## Proteome of round spermatids from mouse testis [1-291 of 7007]

Round spermatids are the haploid cells formed after the two meiotic divisions. They then remodel into elongated sperm, building an acrosome and a flagellum. Round spermatids were isolated from mouse testis and their proteins were measured by label-free mass spectrometry after high-pH fractionation.

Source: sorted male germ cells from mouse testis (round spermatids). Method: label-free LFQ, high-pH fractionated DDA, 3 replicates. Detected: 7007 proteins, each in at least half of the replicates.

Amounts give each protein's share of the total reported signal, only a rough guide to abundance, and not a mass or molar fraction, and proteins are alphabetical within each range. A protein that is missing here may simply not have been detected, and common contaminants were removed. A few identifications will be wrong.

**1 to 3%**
symbol,name
Hsp90aa1,Heat shock protein HSP 90-alpha
Hspa2,Heat shock-related 70 kDa protein 2
Hspa5,Endoplasmic reticulum chaperone BiP
Ldhc,L-lactate dehydrogenase C chain

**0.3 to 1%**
gene,protein
Actg1,"Actin, cytoplasmic 2"
Atp5f1a,"ATP synthase F(1) complex subunit alpha, mitochondrial"
Atp5f1b,"ATP synthase F(1) complex catalytic subunit beta, mitochondrial"
Calm3/Calm2/Calm1,Calmodulin-3
Calr,Calreticulin
Cct2,T-complex protein 1 subunit beta
Cct3,T-complex protein 1 subunit gamma
Cct4,T-complex protein 1 subunit delta
Cct5,T-complex protein 1 subunit epsilon
Cct6a,T-complex protein 1 subunit zeta
Cct8,T-complex protein 1 subunit theta
Dync1h1,Cytoplasmic dynein 1 heavy chain 1
Eef1a1,Elongation factor 1-alpha 1
H1-2,Histone H1.2
H4c1,Histone H4
Hist1h2af/H2ac12/H2ac25/…,Histone H2A type 1-F
Hnrnpa2b1,Heterogeneous nuclear ribonucleoproteins A2/B1
Hnrnpa3,Heterogeneous nuclear ribonucleoprotein A3
Hnrnpk,Heterogeneous nuclear ribonucleoprotein K
Hnrnpm,Heterogeneous nuclear ribonucleoprotein M
Hnrnpu,Heterogeneous nuclear ribonucleoprotein U
Hsp90ab1,Heat shock protein HSP 90-beta
Hsp90b1,Endoplasmin
Hspa4l,Heat shock 70 kDa protein 4L
Hspa8,Heat shock cognate 71 kDa protein
Hyou1,Hypoxia up-regulated protein 1
Matr3,Matrin-3
Nasp,Nuclear autoantigenic sperm protein
Pabpc1,Polyadenylate-binding protein 1
Pdia3,Protein disulfide-isomerase A3
Piwil1,Piwi-like protein 1
Ppia,Peptidyl-prolyl cis-trans isomerase A
Prdx1,Peroxiredoxin-1
Psip1,PC4 and SFRS1-interacting protein
Stip1,Stress-induced-phosphoprotein 1
Trim28,Transcription intermediary factor 1-beta
Tuba3a,Tubulin alpha-3 chain
Tubb4b,Tubulin beta-4B chain
Vcp,Transitional endoplasmic reticulum ATPase
Ywhae,14-3-3 protein epsilon
Ywhaz,14-3-3 protein zeta/delta

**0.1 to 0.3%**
gene name,description
Aco2,"Aconitate hydratase, mitochondrial"
Actc1,"Actin, alpha cardiac muscle 1"
Acyp1,Acylphosphatase-1
Akr1b1,Aldo-keto reductase family 1 member B1
Arl3,ADP-ribosylation factor-like protein 3
Armt1,Damage-control phosphatase ARMT1
Asrgl1,Isoaspartyl peptidase/L-asparaginase
Atp2a2,Sarcoplasmic/endoplasmic reticulum calcium ATPase 2
Cand1,Cullin-associated NEDD8-dissociated protein 1
Canx,Calnexin
Cap1,Adenylyl cyclase-associated protein 1
Cct7,T-complex protein 1 subunit eta
Cfap36,Cilia- and flagella-associated protein 36
Cfl1,Cofilin-1
Clgn,Calmegin
Cltc,Clathrin heavy chain 1
Cox4i1,"Cytochrome c oxidase subunit 4 isoform 1, mitochondrial"
Cox5a,"Cytochrome c oxidase subunit 5A, mitochondrial"
Cs,"Citrate synthase, mitochondrial"
Dars1,"Aspartate--tRNA ligase, cytoplasmic"
Ddb1,DNA damage-binding protein 1
Ddt,D-dopachrome decarboxylase
Ddx1,ATP-dependent RNA helicase DDX1
Ddx17,Probable ATP-dependent RNA helicase DDX17
Ddx39b,Spliceosome RNA helicase Ddx39b
Ddx4,ATP-dependent RNA helicase DDX4
Ddx5,Probable ATP-dependent RNA helicase DDX5
Dhx9,ATP-dependent RNA helicase A
Diablo,Diablo IAP-binding mitochondrial protein
Dlat,"Dihydrolipoyllysine-residue acetyltransferase component of pyruvate dehydrogenase complex, mitochondrial"
Dnpep,Aspartyl aminopeptidase
Dync2h1,Cytoplasmic dynein 2 heavy chain 1
Edc4,Enhancer of mRNA-decapping protein 4
Eef1g,Elongation factor 1-gamma
Eef2,Elongation factor 2
Eif4a1,Eukaryotic initiation factor 4A-I
Eif5a,Eukaryotic translation initiation factor 5A-1
Elavl1,ELAV-like protein 1
Eprs1,Bifunctional glutamate/proline--tRNA ligase
Fbp1,"Fructose-1,6-bisphosphatase 1"
Fn1,Fibronectin
Fxr1,RNA-binding protein FXR1
Gmps,GMP synthase [glutamine-hydrolyzing]
H1-1,Histone H1.1
H1-6,Histone H1t
H2bc7/H2bc12/Hist1h2bp/…,Histone H2B type 1-F/J/L
H3-3a/H3-5,Histone H3.3
Hadha,"Trifunctional enzyme subunit alpha, mitochondrial"
Hmgb1,High mobility group protein B1
Hmgb2,High mobility group protein B2
Hnrnpc,Heterogeneous nuclear ribonucleoproteins C1/C2
Hnrnpd,Heterogeneous nuclear ribonucleoprotein D0
Hnrnpf,Heterogeneous nuclear ribonucleoprotein F
Hnrnph1,Heterogeneous nuclear ribonucleoprotein H
Hnrnpl,Heterogeneous nuclear ribonucleoprotein L
Hnrnpll,Heterogeneous nuclear ribonucleoprotein L-like
Hspa4,Heat shock 70 kDa protein 4
Hspa9,"Stress-70 protein, mitochondrial"
Hspd1,"60 kDa heat shock protein, mitochondrial"
Ilf2,Interleukin enhancer-binding factor 2
Ilf3,Interleukin enhancer-binding factor 3
Immt,MICOS complex subunit Mic60
Ipo5,Importin-5
Khdrbs1,"KH domain-containing, RNA-binding, signal transduction-associated protein 1"
Kpnb1,Importin subunit beta-1
Larp7,La-related protein 7
Lztfl1,Leucine zipper transcription factor-like protein 1
Manf,Mesencephalic astrocyte-derived neurotrophic factor
Mdh2,"Malate dehydrogenase, mitochondrial"
Me1,NADP-dependent malic enzyme
Mtco2,Cytochrome c oxidase subunit 2
Myef2,Myelin expression factor 2
Ncl,Nucleolin
Nme1,Nucleoside diphosphate kinase A
Npm1,Nucleophosmin
Nudc,Nuclear migration protein nudC
P4hb,Protein disulfide-isomerase
Park7,Parkinson disease protein 7 homolog
Pcbp1,Poly(rC)-binding protein 1
Pcm1,Pericentriolar material 1 protein
Pdha2,"Pyruvate dehydrogenase E1 component subunit alpha, testis-specific form, mitochondrial"
Pdhb,"Pyruvate dehydrogenase E1 component subunit beta, mitochondrial"
Pdia4,Protein disulfide-isomerase A4
Pdia6,Protein disulfide-isomerase A6
Pebp1,Phosphatidylethanolamine-binding protein 1
Pgam2,Phosphoglycerate mutase 2
Pgp,Glycerol-3-phosphate phosphatase
Piwil2,Piwi-like protein 2
Ppid,Peptidyl-prolyl cis-trans isomerase D
Prpf8,Pre-mRNA-processing-splicing factor 8
Psmc2,26S proteasome regulatory subunit 7
Psmd2,26S proteasome non-ATPase regulatory subunit 2
Pspc1,Paraspeckle component 1
Ptbp2,Polypyrimidine tract-binding protein 2
Ptges3,Prostaglandin E synthase 3
Ran,GTP-binding nuclear protein Ran
Rpn1,Dolichyl-diphosphooligosaccharide--protein glycosyltransferase subunit 1
Rps27a,Ubiquitin-ribosomal protein eS31 fusion protein
Rps3,Small ribosomal subunit protein uS3
Rps3a,Small ribosomal subunit protein eS1
Rsph1,Radial spoke head 1 homolog
Ruvbl1,RuvB-like 1
Ruvbl2,RuvB-like 2
Sae1,SUMO-activating enzyme subunit 1
Sccpdh,Saccharopine dehydrogenase-like oxidoreductase
Sdha,"Succinate dehydrogenase [ubiquinone] flavoprotein subunit, mitochondrial"
Sf3b1,Splicing factor 3B subunit 1
Sfpq,"Splicing factor, proline- and glutamine-rich"
Shcbp1l,Testicular spindle-associated protein SHCBP1L
Slc25a31,ADP/ATP translocase 4
Slc2a3,"Solute carrier family 2, facilitated glucose transporter member 3"
Smarca5,SWI/SNF-related matrix-associated actin-dependent regulator of chromatin subfamily A member 5
Snrnp200,U5 small nuclear ribonucleoprotein 200 kDa helicase
Snrpd2,Small nuclear ribonucleoprotein Sm D2
Sod1,Superoxide dismutase [Cu-Zn]
Ssh2,Protein phosphatase Slingshot homolog 2
St13,Hsc70-interacting protein
Sucla2,"Succinate--CoA ligase [ADP-forming] subunit beta, mitochondrial"
Tcp1,T-complex protein 1 subunit alpha
Tdrd6,Tudor domain-containing protein 6
Thop1,Thimet oligopeptidase
Tkfc,Triokinase/FMN cyclase
Tmsb10,Thymosin beta-10
Top2a,DNA topoisomerase 2-alpha
Tpp2,Tripeptidyl-peptidase 2
Uba2,SUMO-activating enzyme subunit 2
Upf1,Regulator of nonsense transcripts 1
Uqcrc1,"Cytochrome b-c1 complex subunit 1, mitochondrial"
Uqcrc2,"Cytochrome b-c1 complex subunit 2, mitochondrial"
Usp5,Ubiquitin carboxyl-terminal hydrolase 5
Vdac2,Non-selective voltage-gated ion channel VDAC2

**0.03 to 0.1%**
symbol,description
Acin1,Apoptotic chromatin condensation inducer in the nucleus
Acot7,Cytosolic acyl coenzyme A thioester hydrolase
Ahcy,Adenosylhomocysteinase
Ak2,"Adenylate kinase 2, mitochondrial"
Api5,Apoptosis inhibitor 5
Arf1/Arf3,ADP-ribosylation factor 1
Cacybp,Calcyclin-binding protein
Ccar2,Cell cycle and apoptosis regulator protein 2
Cenpv,Centromere protein V
Cep72,Centrosomal protein of 72 kDa
Cox6c,Cytochrome c oxidase subunit 6C
Cpt2,"Carnitine O-palmitoyltransferase 2, mitochondrial"
Crybg3,Beta/gamma crystallin domain-containing protein 3
Cse1l,Exportin-2
Cyct,"Cytochrome c, testis-specific"
D1Pas1,Putative ATP-dependent RNA helicase Pl10
Dazap1,DAZ-associated protein 1
Dctn2,Dynactin subunit 2
Ddx46,Probable ATP-dependent RNA helicase DDX46
Dnah8,Dynein axonemal heavy chain 8
Eef1b,Elongation factor 1-beta
Eef1d,Elongation factor 1-delta
Eftud2,116 kDa U5 small nuclear ribonucleoprotein component
Eif3a,Eukaryotic translation initiation factor 3 subunit A
Eif4a3,Eukaryotic initiation factor 4A-III
Eno1,Alpha-enolase
Fkbp1a,Peptidyl-prolyl cis-trans isomerase FKBP1A
Fkbp4,Peptidyl-prolyl cis-trans isomerase FKBP4
Fubp1,Far upstream element-binding protein 1
Fus,RNA-binding protein FUS
Gpx4,Phospholipid hydroperoxide glutathione peroxidase GPX4
Gstm5,Glutathione S-transferase Mu 5
H3c2/H3c1,Histone H3.2
Hadhb,"Trifunctional enzyme subunit beta, mitochondrial"
Hnrnpa0,Heterogeneous nuclear ribonucleoprotein A0
Hnrnpul1,Heterogeneous nuclear ribonucleoprotein U-like protein 1
Ift122,Intraflagellar transport protein 122 homolog
Isyna1,Inositol-3-phosphate synthase 1
Khsrp,Far upstream element-binding protein 2
Ldha,L-lactate dehydrogenase A chain
Lmnb1,Lamin-B1
Lrrc46,Leucine-rich repeat-containing protein 46
Lyar,Cell growth-regulating nucleolar protein
Map4,Microtubule-associated protein 4
Mdc1,Mediator of DNA damage checkpoint protein 1
Mpi,Mannose-6-phosphate isomerase
Myh10,Myosin-10
Nap1l1,Nucleosome assembly protein 1-like 1
Numa1,Nuclear mitotic apparatus protein 1
Pa2g4,Proliferation-associated protein 2G4
Parp1,Poly [ADP-ribose] polymerase 1
Pdcd5,Programmed cell death protein 5
Pdcd6ip,Programmed cell death 6-interacting protein
Pfkp,"ATP-dependent 6-phosphofructokinase, platelet type"
Pfn1,Profilin-1
Ppib,Peptidyl-prolyl cis-trans isomerase B
Prdx4,Peroxiredoxin-4
Prpf19,Pre-mRNA-processing factor 19
Psma1,Proteasome subunit alpha type-1
Psma5,Proteasome subunit alpha type-5
Psmb1,Proteasome subunit beta type-1
Psmc1,26S proteasome regulatory subunit 4
Psmc3,26S proteasome regulatory subunit 6A
Psmc4,26S proteasome regulatory subunit 6B
Psmc5,26S proteasome regulatory subunit 8
Psmc6,26S proteasome regulatory subunit 10B
Psmd11,26S proteasome non-ATPase regulatory subunit 11
Ptpa,Serine/threonine-protein phosphatase 2A activator
Rab11b,Ras-related protein Rab-11B
Rab1a,Ras-related protein Rab-1A
Rab2a,Ras-related protein Rab-2A
Rack1,Small ribosomal subunit protein RACK1
Rbbp4,Histone-binding protein RBBP4
Rbm14,RNA-binding protein 14
Rpl10a,Large ribosomal subunit protein uL1
Rpl23a,Large ribosomal subunit protein uL23
Rpl3,Large ribosomal subunit protein uL3
Rpl4,Large ribosomal subunit protein uL4
Rpl7,Large ribosomal subunit protein uL30
Rpl7a,Large ribosomal subunit protein eL8
Rpl8,Large ribosomal subunit protein uL2
Rplp0,Large ribosomal subunit protein uL10
Rplp2,Large ribosomal subunit protein P2
Rpn2,Dolichyl-diphosphooligosaccharide--protein glycosyltransferase subunit 2
Rps19,Small ribosomal subunit protein eS19
Rps2,Small ribosomal subunit protein uS5
Rps4x,Small ribosomal subunit protein eS4
Rpsa,Small ribosomal subunit protein uS2
Rtcb,RNA-splicing ligase RtcB homolog
Safb,Scaffold attachment factor B1
Sdhb,"Succinate dehydrogenase [ubiquinone] iron-sulfur subunit, mitochondrial"
Serbp1,SERPINE1 mRNA-binding protein 1
Sf3a1,Splicing factor 3A subunit 1
Srrm2,Serine/arginine repetitive matrix protein 2
Srsf1,Serine/arginine-rich splicing factor 1
Srsf2,Serine/arginine-rich splicing factor 2
Srsf7,Serine/arginine-rich splicing factor 7
Ssb,Lupus La protein homolog
Stmn1,Stathmin
Suclg1,"Succinate--CoA ligase [ADP/GDP-forming] subunit alpha, mitochondrial"
Sugp2,SURP and G-patch domain-containing protein 2
Supt5h,Transcription elongation factor SPT5
Tardbp,TAR DNA-binding protein 43
Tdrd7,Tudor domain-containing protein 7
Tktl2,Transketolase-like protein 2
Tomm34,Mitochondrial import receptor subunit TOM34
Ttc21b,Tetratricopeptide repeat protein 21B
Txnrd3,Thioredoxin reductase 3
Uba6,Ubiquitin-like modifier-activating enzyme 6
Ube2n,Ubiquitin-conjugating enzyme E2 N
Uchl1,Ubiquitin carboxyl-terminal hydrolase isozyme L1
Uchl3/Uchl4,Ubiquitin carboxyl-terminal hydrolase isozyme L3
Vapa,Vesicle-associated membrane protein-associated protein A
Wdr35,WD repeat-containing protein 35
Ywhaq,14-3-3 protein theta

The top of the list is led by germ-cell-specific forms of common enzymes and chaperones. These include the testis HSP70 HSPA2, the testis lactate dehydrogenase LDHC, HSPA4L and the ER chaperone calmegin. The piRNA-pathway protein PIWIL1 is also among the most abundant proteins.